# Vacuolar-sorting protein BRO1 (BRO1) in Saccharomyces cerevisiae

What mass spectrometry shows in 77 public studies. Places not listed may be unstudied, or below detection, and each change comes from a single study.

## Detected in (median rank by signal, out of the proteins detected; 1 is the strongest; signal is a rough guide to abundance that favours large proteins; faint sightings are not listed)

- cultured cells  #1300 of 3300 (69 studies, middle half 940 to 1500)
- meiotic cells  #1100 of 2600 (1 study)
- colonies  #1400 of 2500 (1 study)

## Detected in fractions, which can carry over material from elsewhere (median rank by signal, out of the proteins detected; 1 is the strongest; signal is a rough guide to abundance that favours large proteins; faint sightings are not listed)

- cultured cells, carbonate-washed membranes  #260 of 2900 (1 study)
- cultured cells, crude membranes  #450 of 3500 (1 study)
- cultured cells, chromatin  #570 of 4600 (1 study)
- cultured cells, soluble fraction  #550 of 2700 (1 study)
- cultured cells, ER membranes, Rtn1 immunoisolation  #510 of 2300 (1 study)
- cultured cells, ER membranes, Elo3 immunoisolation  #560 of 2100 (1 study)

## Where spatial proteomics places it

- endosome  yeast cells

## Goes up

- 42 °C for 60 min vs 25 °C, Hsf1-depleted Msn2/4-deleted cells, in Saccharomyces cerevisiae cells: 5.2× (n=3)
- 37 °C for 60 min vs 25 °C, Hsf1-depleted Msn2/4-deleted cells, in Saccharomyces cerevisiae cells: 3.3× (n=3)
- Hsf1 depletion with Msn2/Msn4 deletion vs wild type, at 37 °C for 60 min, in Saccharomyces cerevisiae cells: 4.6× (n=3)
- 42 °C for 30 min vs 25 °C, control strain, in Saccharomyces cerevisiae anchor-away strain cells: 2.9× (n=3)
- 42 °C for 30 min vs 25 °C, Hsf1-depleted Msn2/4-deleted cells, in Saccharomyces cerevisiae anchor-away strain cells: 4× (n=3)
- 37 °C vs 23 °C in wild type, in mitochondria isolated from Saccharomyces cerevisiae YPH499 cells: 2.3× (n=4)

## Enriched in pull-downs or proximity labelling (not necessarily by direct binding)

- Pex3-TurboID pull-down vs control without TurboID, both with 100 µM biotin for 3 h, in streptavidin pull-downs from Saccharomyces cerevisiae cells overexpressing Pex3 under the TEF1 promoter, grown in YPAD with biotin: quantified only in Pex3-TurboID (n=3)

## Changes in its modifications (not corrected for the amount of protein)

- S715 phosphorylation (P48582): rapamycin for 1 h vs untreated, in npr1 deletion cells, in Saccharomyces cerevisiae cells grown in synthetic dextrose complete medium: 1.8× higher (n=3)
- S740 phosphorylation (P48582): nitrogen starvation vs exponential growth, wild type, in Saccharomyces cerevisiae wild-type cells grown in synthetic dextrose complete medium: 4.6× higher (n=6)
- S747 phosphorylation (P48582): nitrogen starvation vs exponential growth, wild type, in Saccharomyces cerevisiae wild-type cells grown in synthetic dextrose complete medium: 1.6× lower (n=6)
- T532 phosphorylation (P48582): 8 days of starvation vs exponential growth, both untreated, in Saccharomyces cerevisiae cells grown in SD medium: quantified only in day 8 untreated (n=3)
- T712 phosphorylation (P48582): rapamycin for 1 h vs untreated, in npr1 deletion cells, in Saccharomyces cerevisiae cells grown in synthetic dextrose complete medium: 1.8× higher (n=3)